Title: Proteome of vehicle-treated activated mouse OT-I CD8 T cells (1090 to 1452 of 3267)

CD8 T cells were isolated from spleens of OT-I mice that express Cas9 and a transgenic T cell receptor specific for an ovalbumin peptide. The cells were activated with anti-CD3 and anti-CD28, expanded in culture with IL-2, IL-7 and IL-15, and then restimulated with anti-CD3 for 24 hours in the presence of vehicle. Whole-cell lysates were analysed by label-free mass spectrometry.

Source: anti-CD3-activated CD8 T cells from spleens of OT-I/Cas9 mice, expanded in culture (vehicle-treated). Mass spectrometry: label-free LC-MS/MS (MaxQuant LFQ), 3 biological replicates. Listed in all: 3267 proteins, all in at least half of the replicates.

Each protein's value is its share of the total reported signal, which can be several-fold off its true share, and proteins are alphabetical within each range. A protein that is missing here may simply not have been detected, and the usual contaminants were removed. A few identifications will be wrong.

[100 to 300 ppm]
Acetoacetyl-CoA synthetase (Aacs); 3-ketoacyl-CoA thiolase A, peroxisomal (Acaa1a/Acaa1b); 3-ketoacyl-CoA thiolase, mitochondrial (Acaa2); Apoptotic chromatin condensation inducer in the nucleus (Acin1); Alpha-centractin (Actr1a); Apoptosis-inducing factor 1, mitochondrial (Aifm1); Anaphase-promoting complex subunit 2 (Anapc2); Annexin A1 (Anxa1); Annexin A11 (Anxa11); AP-2 complex subunit beta (Ap2b1); AP-2 complex subunit mu (Ap2m1); Amyloid beta A4 precursor protein-binding family B member 1-interacting protein (Apbb1ip); DNA repair nuclease/redox regulator APEX1 (Apex1); DCC-interacting protein 13-alpha (Appl1); Rho GTPase-activating protein 1 (Arhgap1).
Rho guanine nucleotide exchange factor 2 (Arhgef2); ADP-ribosylation factor-like protein 8A (Arl8a); Outer mitochondrial transmembrane helix translocase (Atad1); Plasma membrane calcium-transporting ATPase 1 (Atp2b1/Atp2b2); Transcriptional regulator ATRX (Atrx); Large proline-rich protein BAG6 (Bag6); Apoptosis regulator BAX (Bax); D-beta-hydroxybutyrate dehydrogenase, mitochondrial (Bdh1); Bleomycin hydrolase (Blmh); Biliverdin reductase A (Blvra); Ribosome biogenesis protein BRX1 homolog (Brix1); Bystin (Bysl); Cysteine--tRNA ligase, cytoplasmic (Cars1); Coiled-coil domain-containing protein 12 (Ccdc12); Coiled-coil domain-containing protein 50 (Ccdc50).
Coiled-coil domain-containing protein 88B (Ccdc88b); T-cell differentiation antigen CD6 (Cd6); T-cell surface glycoprotein CD8 beta chain (Cd8b); Cyclin-dependent kinase 2-associated protein 1 (Cdk2ap1/Cdk2ap2); Coiled-coil-helix-coiled-coil-helix domain-containing protein 2 (Chchd2); Charged multivesicular body protein 2a (Chmp2a); Anamorsin (Ciapin1); Cytoskeleton-associated protein 5 (Ckap5); Clathrin interactor 1 (Clint1); Protein canopy homolog 2 (Cnpy2); COP9 signalosome complex subunit 4 (Cops4); Cytochrome c oxidase subunit 6A1, mitochondrial (Cox6a1); Copine-1 (Cpne1); Oxygen-dependent coproporphyrinogen-III oxidase, mitochondrial (Cpox); Tyrosine-protein kinase CSK (Csk).
Casein kinase II subunit beta (Csnk2b); Cystatin-B (Cstb); Protein CTLA-2-alpha (Ctla2a); Cytochrome c1, heme protein, mitochondrial (Cyc1); Cytoplasmic FMR1-interacting protein 2 (Cyfip2/Cyfip1); Probable ATP-dependent RNA helicase DDX46 (Ddx46); Density-regulated protein (Denr); Protein diaphanous homolog 1 (Diaph1); Dimethyladenosine transferase (Dimt1); Exosome complex exonuclease RRP44 (Dis3); DnaJ homolog subfamily C member 9 (Dnajc9); Deoxynucleotidyltransferase terminal-interacting protein 2 (Dnttip2); Dedicator of cytokinesis protein 2 (Dock2); Developmentally-regulated GTP-binding protein 1 (Drg1); Cytoplasmic dynein 1 heavy chain 1 (Dync1h1).
Enoyl-CoA hydratase, mitochondrial (Echs1); Enoyl-CoA delta isomerase 1, mitochondrial (Eci1); Eukaryotic translation elongation factor 1 epsilon-1 (Eef1e1); EH domain-containing protein 1 (Ehd1); Translation initiation factor eIF2B subunit delta (Eif2b4); Eukaryotic translation initiation factor 4E-binding protein 1 (Eif4ebp1); Eukaryotic translation initiation factor 4E transporter (Eif4enif1); Endoplasmic reticulum aminopeptidase 1 (Erap1); ESF1 homolog (Esf1); FAS-associated factor 2 (Faf2); Constitutive coactivator of PPAR-gamma-like protein 1 (FAM120A); Peptidyl-prolyl cis-trans isomerase FKBP2 (Fkbp2); Fos-related antigen 2 (Fosl2); Forkhead box protein P1 (Foxp1); RNA-binding protein FXR2 (Fxr2).
Glucose-6-phosphate 1-dehydrogenase X (G6pdx); Stalled ribosome sensor GCN1 (Gcn1); Lactoylglutathione lyase (Glo1); Glutaminase kidney isoform, mitochondrial (Gls); Glia maturation factor beta (Gmfb); Guanine nucleotide-binding protein G(I)/G(S)/G(O) subunit gamma-12 (Gng12); Guanine nucleotide-binding protein G(I)/G(S)/G(O) subunit gamma-5 (Gng5); Glyoxylate reductase/hydroxypyruvate reductase (Grhpr); Gelsolin (Gsn); General transcription factor IIF subunit 2 (Gtf2f2); H-2 class I histocompatibility antigen, D-37 alpha chain (H2-T23); Trifunctional enzyme subunit alpha, mitochondrial (Hadha); Histone acetyltransferase type B catalytic subunit (Hat1); Host cell factor 1 (Hcfc1); Lymphocyte-specific helicase (Hells).
Homeodomain-only protein (Hopx); Heat shock 70 kDa protein 14 (Hspa14); Isoleucine--tRNA ligase, mitochondrial (Iars2); Isocitrate dehydrogenase [NAD] subunit gamma 1, mitochondrial (Idh3g); Interleukin enhancer-binding factor 2 (Ilf2); Interleukin enhancer-binding factor 3 (Ilf3); Inositol monophosphatase 2 (Impa2); Immunity-related GTPase family M protein 1 (Irgm1); Voltage-gated potassium channel subunit beta-2 (Kcnab2); Kinesin-like protein KIF11 (Kif11); Kinesin-like protein KIF2A (Kif2a); La-related protein 4 (Larp4); Leucine--tRNA ligase, cytoplasmic (Lars1); Proto-oncogene tyrosine-protein kinase LCK (Lck); DNA ligase 1 (Lig1).
LIM domain-containing protein 2 (Limd2); Protein LLP homolog (Llph); Protein ERGIC-53 (Lman1); Lipase maturation factor 2 (Lmf2); Leucine-rich PPR motif-containing protein, mitochondrial (Lrpprc); U6 snRNA-associated Sm-like protein LSm7 (Lsm7); U6 snRNA-associated Sm-like protein LSm8 (Lsm8); Acyl-protein thioesterase 2 (Lypla2); Cation-dependent mannose-6-phosphate receptor (M6pr); Microtubule-actin cross-linking factor 1, isoforms 1/2/3/4 (Macf1); Dolichyl-diphosphooligosaccharide--protein glycosyltransferase subunit MAGT1 (Magt1); Microtubule-associated protein 1S (Map1s); Dual specificity mitogen-activated protein kinase kinase 1 (Map2k1); Mitogen-activated protein kinase 1 (Mapk1); Methionine aminopeptidase 1 (Metap1).
Microfibrillar-associated protein 1B (Mfap1b/Mfap1a); Melanoma inhibitory activity protein 2 (Mia2); Protein MIX23 (Mix23); Mannosyl-oligosaccharide glucosidase (Mogs); Methylthioribose-1-phosphate isomerase (Mri1); Large ribosomal subunit protein uL3m (Mrpl3); N-alpha-acetyltransferase 10 (Naa10); N-alpha-acetyltransferase 15, NatA auxiliary subunit (Naa15); Nicotinamide phosphoribosyltransferase (Nampt); Alpha-soluble NSF attachment protein (Napa); NADH dehydrogenase [ubiquinone] 1 alpha subcomplex subunit 8 (Ndufa8); NADH dehydrogenase [ubiquinone] iron-sulfur protein 3, mitochondrial (Ndufs3); NADH dehydrogenase [ubiquinone] iron-sulfur protein 6, mitochondrial (Ndufs6); Nuclear factor of activated T-cells, cytoplasmic 2 (Nfatc2); Glycylpeptide N-tetradecanoyltransferase 1 (Nmt1).
RNA-binding protein NOB1 (Nob1); Nucleolar complex protein 2 homolog (Noc2l); BOS complex subunit NOMO1 (Nomo1); Nucleolar protein 14 (Nop14); Sterol-4-alpha-carboxylate 3-dehydrogenase, decarboxylating (Nsdhl); Vesicle-fusing ATPase (Nsf); 5'(3')-deoxyribonucleotidase, cytosolic type (Nt5c); NEDD8 ultimate buster 1 (Nub1); Nucleobindin-1 (Nucb1); Cleavage and polyadenylation specificity factor subunit 5 (Nudt21); FMR1-interacting protein NUFIP2 (Nufip2); Nuclear pore membrane glycoprotein 210 (Nup210); Nuclear pore complex protein Nup50 (Nup50); Nucleoporin p58/p45 (Nup58); Nuclear pore complex protein Nup98-Nup96 (Nup98).
2'-5'-oligoadenylate synthase 3 (Oas3); Ubiquitin thioesterase otulin (Otulin); Ethanolamine-phosphate cytidylyltransferase (Pcyt2); Programmed cell death protein 10 (Pdcd10); Programmed cell death protein 6 (Pdcd6); Pyruvate dehydrogenase E1 component subunit beta, mitochondrial (Pdhb); PDZ and LIM domain protein 1 (Pdlim1); Sister chromatid cohesion protein PDS5 homolog A (Pds5a); Prefoldin subunit 1 (Pfdn1); 6-phosphogluconolactonase (Pgls); PHD finger-like domain-containing protein 5A (Phf5a); PHD finger protein 6 (Phf6); Phosphatidylinositol transfer protein alpha isoform (Pitpna); Phosphatidylinositol transfer protein beta isoform (Pitpnb); Pleckstrin (Plek).
Mitochondrial-processing peptidase subunit beta (Pmpcb); DNA-directed RNA polymerase II subunit RPB2 (Polr2b); DNA-directed RNA polymerases I, II, and III subunit RPABC1 (Polr2e); Peptidyl-prolyl cis-trans isomerase F, mitochondrial (Ppif); Protein phosphatase methylesterase 1 (Ppme1); Serine/threonine-protein phosphatase PP1-beta catalytic subunit (Ppp1cb); E3 ubiquitin-protein ligase PPP1R11 (Ppp1r11); Protein phosphatase 1 regulatory subunit 7 (Ppp1r7); Serine/threonine-protein phosphatase 2A 65 kDa regulatory subunit A beta isoform (Ppp2r1b); Serine/threonine-protein phosphatase 2A 55 kDa regulatory subunit B alpha isoform (Ppp2r2a); Serine/threonine-protein phosphatase 6 catalytic subunit (Ppp6c); Polyglutamine-binding protein 1 (Pqbp1); Protein regulator of cytokinesis 1 (Prc1); PRKR-interacting protein 1 (Prkrip1); Protein arginine N-methyltransferase 5 (Prmt5).
U4/U6 small nuclear ribonucleoprotein Prp3 (Prpf3); U4/U6 small nuclear ribonucleoprotein Prp4 (Prpf4); Prosaposin (Psap); Proteasome subunit beta type-9 (Psmb9); 26S proteasome non-ATPase regulatory subunit 12 (Psmd12); 26S proteasome non-ATPase regulatory subunit 5 (Psmd5); 26S proteasome non-ATPase regulatory subunit 9 (Psmd9); Proteasome activator complex subunit 3 (Psme3); Proteasome inhibitor PI31 subunit (Psmf1); Phosphoserine phosphatase (Psph); Tyrosine-protein phosphatase non-receptor type 18 (Ptpn18); Tyrosine-protein phosphatase non-receptor type 2 (Ptpn2); Tyrosine-protein phosphatase non-receptor type 23 (Ptpn23); Pumilio homolog 3 (Pum3); Periodic tryptophan protein 2 homolog (Pwp2).
Pyrroline-5-carboxylate reductase 3 (Pycr3); Glycogen phosphorylase, brain form (Pygb); Pyrin and HIN domain-containing protein 1 (Pyhin1); Partner of Y14 and mago (Pym1); Glutamine--tRNA ligase (Qars1); Dihydropteridine reductase (Qdpr); Ras-related protein Rab-14 (Rab14); Ras-related protein Rab-21 (Rab21); Ras-related protein Rab-27A (Rab27a); Ras-related protein Rab-35 (Rab35); mRNA export factor (Rae1); Ran-binding protein 3 (Ranbp3); Rap1 GTPase-GDP dissociation stimulator 1 (Rap1gds1); RAS protein activator like-3 (Rasal3); Splicing factor 45 (Rbm17).
RNA-binding protein 28 (Rbm28); Recombining binding protein suppressor of hairless (Rbpj); Proto-oncogene c-Rel (Rel); Oligoribonuclease, mitochondrial (Rexo2); Replication factor C subunit 5 (Rfc5); E3 ubiquitin-protein ligase RNF213 (Rnf213); Aminopeptidase B (Rnpep); RNA polymerase II-associated protein 1 (Rpap1); Ribose-5-phosphate isomerase (Rpia); Regulation of nuclear pre-mRNA domain-containing protein 1B (Rprd1b); Ribosomal protein S6 kinase alpha-3 (Rps6ka3); Ras-related protein R-Ras2 (Rras2); RRP12-like protein (Rrp12); Ribosomal RNA processing protein 1 homolog B (Rrp1b); Ribosome biogenesis regulatory protein homolog (Rrs1).
Reticulon-4 (Rtn4); SAM and SH3 domain-containing protein 3 (Sash3); Ribosome maturation protein SBDS (Sbds); Stearoyl-CoA desaturase 2 (Scd2/Scd3/Scd4); Sterol carrier protein 2 (Scp2); 45 kDa calcium-binding protein (Sdf4); SEC23-interacting protein (Sec23ip); Translocation protein SEC63 homolog (Sec63); Splicing factor, suppressor of white-apricot homolog (Sfswap); Small glutamine-rich tetratricopeptide repeat-containing protein alpha (Sgta); SH3 domain-binding protein 1 (Sh3bp1); Serine hydroxymethyltransferase, cytosolic (Shmt1); Serine/threonine-protein kinase SIK3 (Sik3); Monocarboxylate transporter 1 (Slc16a1); Tricarboxylate transport protein, mitochondrial (Slc25a1).
Electrogenic aspartate/glutamate antiporter SLC25A12, mitochondrial (Slc25a12); ADP/ATP translocase 1 (Slc25a4); SAFB-like transcription modulator (Sltm); SWI/SNF-related matrix-associated actin-dependent regulator of chromatin subfamily A member 4 (Smarca4); SWI/SNF complex subunit SMARCC2 (Smarcc2); SWI/SNF-related matrix-associated actin-dependent regulator of chromatin subfamily E member 1 (Smarce1); Sorting nexin-5 (Snx5); Superoxide dismutase [Mn], mitochondrial (Sod2); Sequestosome-1 (Sqstm1); Signal recognition particle 9 kDa protein (Srp9); Signal recognition particle receptor subunit alpha (Srpra); RNA polymerase II subunit A C-terminal domain phosphatase SSU72 (Ssu72); Cohesin subunit SA-2 (Stag2); Signal transducer and activator of transcription 4 (Stat4); Serine/threonine-protein kinase 26 (Stk26).
Serine/threonine-protein kinase 4 (Stk4); Stomatin-like protein 2, mitochondrial (Stoml2); Dolichyl-diphosphooligosaccharide--protein glycosyltransferase subunit STT3A (Stt3a); Succinate--CoA ligase [ADP-forming] subunit beta, mitochondrial (Sucla2); Polycomb protein Suz12 (Suz12); Pre-mRNA-splicing factor SYF2 (Syf2); Symplekin (Sympk); Antigen peptide transporter 1 (Tap1); Tubulin-specific chaperone A (Tbca); Transcription factor 20 (Tcf20); tRNA (32-2'-O)-methyltransferase regulator THADA (Thada); Thimet oligopeptidase (Thop1); THUMP domain-containing protein 1 (Thumpd1); Translation machinery-associated protein 16 (Tma16); Transmembrane emp24 domain-containing protein 5 (Tmed5).
Transmembrane emp24 domain-containing protein 9 (Tmed9); Thioredoxin-related transmembrane protein 1 (Tmx1); Mitochondrial import receptor subunit TOM40 homolog (Tomm40); Mitochondrial import receptor subunit TOM70 (Tomm70); Torsin-1A-interacting protein 1 (Tor1aip1); Tumor protein D54 (Tpd52l2); Transformer-2 protein homolog alpha (Tra2a); TNF receptor-associated factor 1 (Traf1); Tetratricopeptide repeat protein 1 (Ttc1); Transcription termination factor 2 (Ttf2); Tubulin--tyrosine ligase-like protein 12 (Ttll12); Twinfilin-2 (Twf2); Alpha-taxilin (Txlna); Thioredoxin domain-containing protein 17 (Txndc17); Ubiquitin-ribosomal protein eL40 fusion protein (Uba52/Ubb/Ubc).
Ubiquitin-conjugating enzyme E2 K (Ube2k); Ubiquitin-like protein 5 (Ubl5); Regulator of nonsense transcripts 1 (Upf1); Cytochrome b-c1 complex subunit 6, mitochondrial (Uqcrh); U3 small nucleolar RNA-associated protein 14 homolog A (Utp14a); U3 small nucleolar RNA-associated protein 15 homolog (Utp15); U3 small nucleolar RNA-associated protein 18 homolog (Utp18); Vacuolar protein sorting-associated protein 4B (Vps4b); Actin nucleation-promoting factor WAS (Was); WD repeat-containing protein 3 (Wdr3); pre-mRNA 3' end processing protein WDR33 (Wdr33); WD repeat-containing protein 43 (Wdr43); WD repeat-containing protein 5 (Wdr5); WAS/WASL-interacting protein family member 1 (Wipf1); Serine/threonine-protein kinase WNK1 (Wnk1).
Protein archease (Zbtb8os); Zinc finger protein ZPR1 (Zpr1).

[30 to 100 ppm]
Complex I assembly factor ACAD9, mitochondrial (Acad9); Activity-dependent neuroprotector homeobox protein (Adnp); V-type proton ATPase subunit B, brain isoform (Atp6v1b2); BolA-like protein 1 (Bola1); Calcium/calmodulin-dependent protein kinase type IV (Camk4); Cell cycle and apoptosis regulator protein 2 (Ccar2); PAT complex subunit CCDC47 (Ccdc47); CD82 antigen (Cd82); Cyclin-dependent kinase 6 (Cdk6); Cytochrome c oxidase subunit 7A2, mitochondrial (Cox7a2); DnaJ homolog subfamily C member 2 (Dnajc2); Dynamin-2 (Dnm2); Fatty acyl-CoA reductase 1 (Far1); Guanylate-binding protein 2 (Gbp2); Hemogen (Hemgn); Heme oxygenase 2 (Hmox2); Interferon-induced transmembrane protein 3 (Ifitm3); Protein Red (Ik); Inosine triphosphate pyrophosphatase (Itpa); Chromosome-associated kinesin KIF4 (Kif4); Importin subunit alpha-3 (Kpna4); Galectin-3-binding protein (Lgals3bp); LRP chaperone MESD (Mesd); Mitochondrial carrier homolog 2 (Mtch2); NADH dehydrogenase [ubiquinone] 1 alpha subcomplex subunit 5 (Ndufa5); NF-kappa-B inhibitor delta (Nfkbid).
Protein Niban 1 (Niban1); Notchless protein homolog 1 (Nle1); Nuclear pore complex protein Nup88 (Nup88); Osteoclast-stimulating factor 1 (Ostf1); Protein piccolo (Pclo); Pyruvate dehydrogenase protein X component, mitochondrial (Pdhx); Protein pelota homolog (Pelo); Glycerol-3-phosphate phosphatase (Pgp); 5'-3' exonuclease PLD3 (Pld3); DNA-directed RNA polymerase II subunit RPB1 (Polr2a); NADPH--cytochrome P450 reductase (Por); Serine/threonine-protein phosphatase PP1-gamma catalytic subunit (Ppp1cc); Protein arginine N-methyltransferase 1 (Prmt1); Ras-related protein Rab-18 (Rab18); RNA-binding protein 10 (Rbm10); Replication factor C subunit 3 (Rfc3); Replication protein A 32 kDa subunit (Rpa2); Ribulose-phosphate 3-epimerase (Rpe); Ribosome production factor 2 homolog (Rpf2); Spliceosome associated factor 3, U4/U6 recycling protein (Sart3); Protein transport protein Sec31A (Sec31a); Protein SON (Son); Mitochondrial import receptor subunit TOM34 (Tomm34); Elongation factor Ts, mitochondrial (Tsfm); Tubulin alpha-1C chain (Tuba1c/Tuba8); Thioredoxin domain-containing protein 5 (Txndc5).
Ubiquitin-conjugating enzyme E2 Z (Ube2z); Ubiquitin domain-containing protein UBFD1 (Ubfd1); UBX domain-containing protein 1 (Ubxn1); Ubiquitin-fold modifier-conjugating enzyme 1 (Ufc1); Cytochrome b-c1 complex subunit 7 (Uqcrb); Vacuolar protein sorting-associated protein 35 (Vps35); Tryptophan--tRNA ligase, cytoplasmic (Wars1); Exportin-1 (Xpo1); Zinc finger CCCH-type antiviral protein 1 (Zc3hav1).